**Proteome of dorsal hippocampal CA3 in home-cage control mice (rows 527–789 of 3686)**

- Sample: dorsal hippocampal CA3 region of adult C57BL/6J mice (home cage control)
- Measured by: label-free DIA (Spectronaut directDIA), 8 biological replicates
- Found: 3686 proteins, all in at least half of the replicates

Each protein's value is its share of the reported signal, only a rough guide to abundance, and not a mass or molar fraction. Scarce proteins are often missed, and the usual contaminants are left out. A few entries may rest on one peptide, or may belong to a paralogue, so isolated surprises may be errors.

Gene name,Protein id,Protein,Amount (%)
Rpl36,P47964,Large ribosomal subunit protein eL36,0.031
Fth1,P09528,Ferritin heavy chain,0.031
Ank2,Q8C8R3,Ankyrin-2,0.031
Fasn,P19096,Fatty acid synthase,0.031
Clip2,Q9Z0H8,CAP-Gly domain-containing linker protein 2,0.031
Atp2a1,Q8R429,Sarcoplasmic/endoplasmic reticulum calcium ATPase 1,0.031
Ddb1,Q3U1J4,DNA damage-binding protein 1,0.031
Oxr1,Q4KMM3,Oxidation resistance protein 1,0.031
Ahcy,P50247,Adenosylhomocysteinase,0.031
Eef1d,P57776,Elongation factor 1-delta,0.031
Kcnab2,P62482,Voltage-gated potassium channel subunit beta-2,0.031
Cct6a,P80317,T-complex protein 1 subunit zeta,0.031
Pabpc1,P29341,Polyadenylate-binding protein 1,0.031
Bcat1,P24288,"Branched-chain-amino-acid aminotransferase, cytosolic",0.03
Add3,Q9QYB5,Gamma-adducin,0.03
Slc6a17,Q8BJI1,Sodium-dependent neutral amino acid transporter SLC6A17,0.03
Dars1,Q922B2,"Aspartate--tRNA ligase, cytoplasmic",0.03
Rpl7a,P12970,Large ribosomal subunit protein eL8,0.03
Cct5,P80316,T-complex protein 1 subunit epsilon,0.03
Coro2b,Q8BH44,Coronin-2B,0.03
Ndrg3,Q9QYF9,Protein NDRG3,0.03
Lxn,P70202,Latexin,0.03
Bcas1,Q80YN3,Breast carcinoma-amplified sequence 1 homolog,0.03
Phyhip,Q8K0S0,Phytanoyl-CoA hydroxylase-interacting protein,0.03
Dlg2,Q91XM9,Disks large homolog 2,0.03
Ap1b1,O35643,AP-1 complex subunit beta-1,0.03
Uqcrh,P99028,"Cytochrome b-c1 complex subunit 6, mitochondrial",0.03
Septin8,Q8CHH9,Septin-8,0.03
Dctn2,Q99KJ8,Dynactin subunit 2,0.03
Frmpd4,A2AFR3,FERM and PDZ domain-containing protein 4,0.03
Lonp1,Q8CGK3,"Lon protease homolog, mitochondrial",0.03
Etfa,Q99LC5,"Electron transfer flavoprotein subunit alpha, mitochondrial",0.03
Ube2m,P61082,NEDD8-conjugating enzyme Ubc12,0.03
Vcan,Q62059,Versican core protein,0.03
Nudt3,Q9JI46,Diphosphoinositol polyphosphate phosphohydrolase 1,0.03
Diras2,Q5PR73,GTP-binding protein Di-Ras2,0.029
Cdipt,Q8VDP6,CDP-diacylglycerol--inositol 3-phosphatidyltransferase,0.029
Ndufa5,Q9CPP6,NADH dehydrogenase [ubiquinone] 1 alpha subcomplex subunit 5,0.029
Ndufc2,Q9CQ54,NADH dehydrogenase [ubiquinone] 1 subunit C2,0.029
Prkce,P16054,Protein kinase C epsilon type,0.029
Hras,Q61411,GTPase HRas,0.029
Mtch2,Q791V5,Mitochondrial carrier homolog 2,0.029
Nt5dc3,Q3UHB1,5'-nucleotidase domain-containing protein 3,0.029
Hprt1,P00493,Hypoxanthine-guanine phosphoribosyltransferase,0.029
Rogdi,Q3TDK6,Protein rogdi homolog,0.029
Rplp0,P14869,Large ribosomal subunit protein uL10,0.029
Lap3,Q9CPY7,Cytosol aminopeptidase,0.029
Cep250,Q60952,Centrosome-associated protein CEP250,0.029
Ppid,Q9CR16,Peptidyl-prolyl cis-trans isomerase D,0.029
Ak4,Q9WUR9,"Adenylate kinase 4, mitochondrial",0.029
Grin1,P35438,"Glutamate receptor ionotropic, NMDA 1",0.029
Vps35,Q9EQH3,Vacuolar protein sorting-associated protein 35,0.029
Yars1,Q91WQ3,"Tyrosine--tRNA ligase, cytoplasmic",0.029
Sacs,Q9JLC8,Sacsin,0.029
Iars2,Q8BIJ6,"Isoleucine--tRNA ligase, mitochondrial",0.029
Ugp2,Q91ZJ5,UTP--glucose-1-phosphate uridylyltransferase,0.029
Rhoa,Q9QUI0,Transforming protein RhoA,0.028
Aldh6a1,Q9EQ20,"Methylmalonate-semialdehyde/malonate-semialdehyde dehydrogenase [acylating], mitochondrial",0.028
Endod1,Q8C522,Endonuclease domain-containing 1 protein,0.028
Plpp3,Q99JY8,Phospholipid phosphatase 3,0.028
Pak1,O88643,Serine/threonine-protein kinase PAK 1,0.028
Rps3,P62908,Small ribosomal subunit protein uS3,0.028
Rps3a,P97351,Small ribosomal subunit protein eS1,0.028
Ddah1,Q9CWS0,"N(G),N(G)-dimethylarginine dimethylaminohydrolase 1",0.028
Coro1c,Q9WUM4,Coronin-1C,0.028
Tmed10,Q9D1D4,Transmembrane emp24 domain-containing protein 10,0.028
Nrcam,Q810U4,Neuronal cell adhesion molecule,0.028
Atp6v1h,Q8BVE3,V-type proton ATPase subunit H,0.028
Gmfb,Q9CQI3,Glia maturation factor beta,0.028
Ahcyl2,Q68FL4,Putative adenosylhomocysteinase 3,0.028
Hnrnpl,Q8R081,Heterogeneous nuclear ribonucleoprotein L,0.028
Bsn,O88737,Protein bassoon,0.028
Ndufs7,Q9DC70,"NADH dehydrogenase [ubiquinone] iron-sulfur protein 7, mitochondrial",0.028
Cyb5b,Q9CQX2,Cytochrome b5 type B,0.028
Pals2,Q9JLB0,Protein PALS2,0.028
Slc32a1,O35633,Vesicular inhibitory amino acid transporter,0.028
Efl1,Q8C0D5,Elongation factor-like GTPase 1,0.028
Atp5f1d,Q9D3D9,"ATP synthase F(1) complex subunit delta, mitochondrial",0.028
Agap3,Q8VHH5,"Arf-GAP with GTPase, ANK repeat and PH domain-containing protein 3",0.028
Stum,Q0VBF8,Protein stum homolog,0.027
Rab18,P35293,Ras-related protein Rab-18,0.027
Baiap2,Q8BKX1,BAR/IMD domain-containing adapter protein 2,0.027
Lin7a,Q8JZS0,Protein lin-7 homolog A,0.027
Pafah1b1,P63005,Platelet-activating factor acetylhydrolase IB subunit beta,0.027
Rps16,P14131,Small ribosomal subunit protein uS9,0.027
Get3,O54984,ATPase GET3,0.027
Snx12,O70493,Sorting nexin-12,0.027
Ola1,Q9CZ30,Obg-like ATPase 1,0.027
Wdr47,Q8CGF6,WD repeat-containing protein 47,0.027
Acp1,Q9D358,Low molecular weight phosphotyrosine protein phosphatase,0.027
Ppp2r2a,Q6P1F6,Serine/threonine-protein phosphatase 2A 55 kDa regulatory subunit B alpha isoform,0.027
Dlg4,Q62108,Disks large homolog 4,0.027
Ndufa2,Q9CQ75,NADH dehydrogenase [ubiquinone] 1 alpha subcomplex subunit 2,0.027
Pdxk,Q8K183,Pyridoxal kinase,0.027
Ehd3,Q9QXY6,EH domain-containing protein 3,0.027
Rap2b,P61226,Ras-related protein Rap-2b,0.027
Nefh,P19246,Neurofilament heavy polypeptide,0.027
Dnm1l,Q8K1M6,Dynamin-1-like protein,0.027
Slc2a1,P17809,"Solute carrier family 2, facilitated glucose transporter member 1",0.027
Gpr37l1,Q99JG2,G-protein coupled receptor 37-like 1,0.026
Rab3c,P62823,Ras-related protein Rab-3C,0.026
Ptk2b,Q9QVP9,Protein-tyrosine kinase 2-beta,0.026
Rpl11,Q9CXW4,Large ribosomal subunit protein uL5,0.026
Fabp3,P11404,"Fatty acid-binding protein, heart",0.026
Ndufb8,Q9D6J5,"NADH dehydrogenase [ubiquinone] 1 beta subcomplex subunit 8, mitochondrial",0.026
Abi2,P62484,Abl interactor 2,0.026
Pgrmc1,O55022,Membrane-associated progesterone receptor component 1,0.026
Fbxo2,Q80UW2,F-box only protein 2,0.026
Actr3b,Q641P0,Actin-related protein 3B,0.026
Ganab,Q8BHN3,Neutral alpha-glucosidase AB,0.026
Faah,O08914,Fatty-acid amide hydrolase 1,0.026
Iqsec1,Q8R0S2,IQ motif and SEC7 domain-containing protein 1,0.026
Rala,P63321,Ras-related protein Ral-A,0.026
Ppp1cc,P63087,Serine/threonine-protein phosphatase PP1-gamma catalytic subunit,0.026
Cct7,P80313,T-complex protein 1 subunit eta,0.026
Pdia6,Q922R8,Protein disulfide-isomerase A6,0.026
Vat1,Q62465,Synaptic vesicle membrane protein VAT-1 homolog,0.026
Rabggta,Q9JHK4,Geranylgeranyl transferase type-2 subunit alpha,0.026
Sgta,Q8BJU0,Small glutamine-rich tetratricopeptide repeat-containing protein alpha,0.026
Ivd,Q9JHI5,"Isovaleryl-CoA dehydrogenase, mitochondrial",0.026
Prxl2a,Q9CYH2,Peroxiredoxin-like 2A,0.026
Septin6,Q9R1T4,Septin-6,0.026
Slc44a1,Q6X893,Choline transporter-like protein 1,0.026
Rplp1,P47955,Large ribosomal subunit protein P1,0.025
Dpysl5,Q9EQF6,Dihydropyrimidinase-related protein 5,0.025
Twf1,Q91YR1,Twinfilin-1,0.025
Rpl23a,P62751,Large ribosomal subunit protein uL23,0.025
Grb2,Q60631,Growth factor receptor-bound protein 2,0.025
Slc6a11,P31650,Sodium- and chloride-dependent GABA transporter 3,0.025
Sgip1,Q8VD37,SH3-containing GRB2-like protein 3-interacting protein 1,0.025
Psma3,O70435,Proteasome subunit alpha type-3,0.025
Snph,Q80U23,Syntaphilin,0.025
Flot1,O08917,Flotillin-1,0.025
Golga2,Q921M4,Golgin subfamily A member 2,0.025
Spr,Q64105,Sepiapterin reductase,0.025
Abr,Q5SSL4,Active breakpoint cluster region-related protein,0.025
Pea15,Q62048,Astrocytic phosphoprotein PEA-15,0.025
Rpl14,Q9CR57,Large ribosomal subunit protein eL14,0.025
Tom1l2,Q5SRX1,TOM1-like protein 2,0.025
H1-0,P10922,Histone H1.0,0.025
Opalin,Q7M750,Opalin,0.025
Oat,P29758,"Ornithine aminotransferase, mitochondrial",0.025
Opa1,P58281,"Dynamin-like GTPase OPA1, mitochondrial",0.025
Gsta4,P24472,Glutathione S-transferase A4,0.024
Scg2,Q03517,Secretogranin-2,0.024
Tpt1,P63028,Translationally-controlled tumor protein,0.024
Lancl1,O89112,Glutathione S-transferase LANCL1,0.024
Dnpep,Q9Z2W0,Aspartyl aminopeptidase,0.024
Cpne4,Q8BLR2,Copine-4,0.024
Atp6v0c,P63082,V-type proton ATPase 16 kDa proteolipid subunit c,0.024
Ppme1,Q8BVQ5,Protein phosphatase methylesterase 1,0.024
Rps11,P62281,Small ribosomal subunit protein uS17,0.024
Fxyd7,P59648,FXYD domain-containing ion transport regulator 7,0.024
Ppp1r9b,Q6R891,Neurabin-2,0.024
Gng7,Q61016,Guanine nucleotide-binding protein G(I)/G(S)/G(O) subunit gamma-7,0.024
Ppp1ca,P62137,Serine/threonine-protein phosphatase PP1-alpha catalytic subunit,0.024
Rps19,Q9CZX8,Small ribosomal subunit protein eS19,0.023
Jam3,Q9D8B7,Junctional adhesion molecule C,0.023
Tpp2,Q64514,Tripeptidyl-peptidase 2,0.023
Acsl6,Q91WC3,Long-chain-fatty-acid--CoA ligase 6,0.023
Srsf1,Q6PDM2,Serine/arginine-rich splicing factor 1,0.023
Eef1b,O70251,Elongation factor 1-beta,0.023
Stx1a,O35526,Syntaxin-1A,0.023
Rpl27,P61358,Large ribosomal subunit protein eL27,0.023
Letm1,Q9Z2I0,Mitochondrial proton/calcium exchanger protein,0.023
Atp5f1e,P56382,"ATP synthase F(1) complex subunit epsilon, mitochondrial",0.023
Gars1,Q9CZD3,Glycine--tRNA ligase,0.023
Hnrnpm,Q9D0E1,Heterogeneous nuclear ribonucleoprotein M,0.023
Bsg,P18572,Basigin,0.023
Ppa1,Q9D819,Inorganic pyrophosphatase,0.023
Rpl24,Q8BP67,Large ribosomal subunit protein eL24,0.023
Prkar2a,P12367,cAMP-dependent protein kinase type II-alpha regulatory subunit,0.023
Rpl3,P27659,Large ribosomal subunit protein uL3,0.023
Tpm1,P58771,Tropomyosin alpha-1 chain,0.023
Psmb2,Q9R1P3,Proteasome subunit beta type-2,0.023
Rab2a,P53994,Ras-related protein Rab-2A,0.023
Numbl,O08919,Numb-like protein,0.023
Hapln4,Q80WM4,Hyaluronan and proteoglycan link protein 4,0.023
Epb41l1,Q9Z2H5,Band 4.1-like protein 1,0.023
Aldh1l1,Q8R0Y6,Cytosolic 10-formyltetrahydrofolate dehydrogenase,0.022
Mcu,Q3UMR5,"Calcium uniporter protein, mitochondrial",0.022
Xpnpep1,Q6P1B1,Xaa-Pro aminopeptidase 1,0.022
Rab6a,P35279,Ras-related protein Rab-6A,0.022
Ndufb1,P0DN34,NADH dehydrogenase [ubiquinone] 1 beta subcomplex subunit 1,0.022
Dync1li1,Q8R1Q8,Cytoplasmic dynein 1 light intermediate chain 1,0.022
Rpl23,P62830,Large ribosomal subunit protein uL14,0.022
Rpl13a,P19253,Large ribosomal subunit protein uL13,0.022
Cacng8,Q8VHW2,Voltage-dependent calcium channel gamma-8 subunit,0.022
Ndufb7,Q9CR61,NADH dehydrogenase [ubiquinone] 1 beta subcomplex subunit 7,0.022
Pcca,Q91ZA3,"Propionyl-CoA carboxylase alpha chain, mitochondrial",0.022
Por,P37040,NADPH--cytochrome P450 reductase,0.022
Rap1a,P62835,Ras-related protein Rap-1A,0.022
Rpl10a,P53026,Large ribosomal subunit protein uL1,0.022
Gprin1,Q3UNH4,G protein-regulated inducer of neurite outgrowth 1,0.022
Eif2s1,Q6ZWX6,Eukaryotic translation initiation factor 2 subunit 1,0.022
Rplp2,P99027,Large ribosomal subunit protein P2,0.022
Rps5,P97461,Small ribosomal subunit protein uS7,0.022
Cd47,Q61735,Leukocyte surface antigen CD47,0.022
Dpp6,Q9Z218,A-type potassium channel modulatory protein DPP6,0.022
Rapgef2,Q8CHG7,Rap guanine nucleotide exchange factor 2,0.022
Psma5,Q9Z2U1,Proteasome subunit alpha type-5,0.022
Fabp5,Q05816,Fatty acid-binding protein 5,0.022
Rpl30,P62889,Large ribosomal subunit protein eL30,0.022
Slc8a1,P70414,Sodium/calcium exchanger 1,0.022
Mapk3,Q63844,Mitogen-activated protein kinase 3,0.022
Glod4,Q9CPV4,Glyoxalase domain-containing protein 4,0.022
Psma6,Q9QUM9,Proteasome subunit alpha type-6,0.022
Hdhd2,Q3UGR5,Haloacid dehalogenase-like hydrolase domain-containing protein 2,0.022
Rpl18a,P62717,Large ribosomal subunit protein eL20,0.022
Fus,P56959,RNA-binding protein FUS,0.021
Dbnl,Q62418,Drebrin-like protein,0.021
Ndrg4,Q8BTG7,Protein NDRG4,0.021
Insrr,Q9WTL4,Insulin receptor-related protein,0.021
Scrn1,Q9CZC8,Secernin-1,0.021
Cadm4,Q8R464,Cell adhesion molecule 4,0.021
Reps1,O54916,RalBP1-associated Eps domain-containing protein 1,0.021
Etfdh,Q921G7,"Electron transfer flavoprotein-ubiquinone oxidoreductase, mitochondrial",0.021
Cpe,Q00493,Carboxypeptidase E,0.021
Sccpdh,Q8R127,Saccharopine dehydrogenase-like oxidoreductase,0.021
Txn,P10639,Thioredoxin,0.021
Psmc1,P62192,26S proteasome regulatory subunit 4,0.021
Nars1,Q8BP47,"Asparagine--tRNA ligase, cytoplasmic",0.021
Glrx,Q9QUH0,Glutaredoxin-1,0.021
Stmn1,P54227,Stathmin,0.021
Psma2,P49722,Proteasome subunit alpha type-2,0.021
Ndufb9,Q9CQJ8,NADH dehydrogenase [ubiquinone] 1 beta subcomplex subunit 9,0.021
Tardbp,Q921F2,TAR DNA-binding protein 43,0.021
Ndrg1,Q62433,Protein NDRG1,0.021
Fkbp2,P45878,Peptidyl-prolyl cis-trans isomerase FKBP2,0.021
Ddost,O54734,Dolichyl-diphosphooligosaccharide--protein glycosyltransferase 48 kDa subunit,0.021
Cct4,P80315,T-complex protein 1 subunit delta,0.021
Fam162a,Q9D6U8,Protein FAM162A,0.021
Rpl5,P47962,Large ribosomal subunit protein uL18,0.021
Cplx1,P63040,Complexin-1,0.021
Cryab,P23927,Alpha-crystallin B chain,0.02
Gps1,Q99LD4,COP9 signalosome complex subunit 1,0.02
Stx7,O70439,Syntaxin-7,0.02
Snrpd3,P62320,Small nuclear ribonucleoprotein Sm D3,0.02
Maoa,Q64133,Amine oxidase [flavin-containing] A,0.02
Itpa,Q9D892,Inosine triphosphate pyrophosphatase,0.02
Wars1,P32921,"Tryptophan--tRNA ligase, cytoplasmic",0.02
Lta4h,P24527,Leukotriene A-4 hydrolase,0.02
Sri,Q6P069,Sorcin,0.02
Coro1b,Q9WUM3,Coronin-1B,0.02
Ncald,Q91X97,Neurocalcin-delta,0.02
Psmc2,P46471,26S proteasome regulatory subunit 7,0.02
Snx3,O70492,Sorting nexin-3,0.02
Pgls,Q9CQ60,6-phosphogluconolactonase,0.02
Ppp1cb,P62141,Serine/threonine-protein phosphatase PP1-beta catalytic subunit,0.02
Srcin1,Q9QWI6,SRC kinase signaling inhibitor 1,0.02
Eps15l1,Q60902,Epidermal growth factor receptor substrate 15-like 1,0.02
Gdap1,O88741,Ganglioside-induced differentiation-associated protein 1,0.02
Vapa,Q9WV55,Vesicle-associated membrane protein-associated protein A,0.02
Kbtbd11,Q8BNW9,Kelch repeat and BTB domain-containing protein 11,0.02
Hadha,Q8BMS1,"Trifunctional enzyme subunit alpha, mitochondrial",0.02
Pip5k1c,O70161,Phosphatidylinositol 4-phosphate 5-kinase type-1 gamma,0.02
Sugt1,Q9CX34,Protein SGT1 homolog,0.02
Capn2,O08529,Calpain-2 catalytic subunit,0.02
Rab6b,P61294,Ras-related protein Rab-6B,0.02
Srsf7,Q8BL97,Serine/arginine-rich splicing factor 7,0.02
Pafah1b2,Q61206,Platelet-activating factor acetylhydrolase IB subunit alpha2,0.019
Uqcr10,Q8R1I1,Cytochrome b-c1 complex subunit 9,0.019
Erp29,P57759,Endoplasmic reticulum resident protein 29,0.019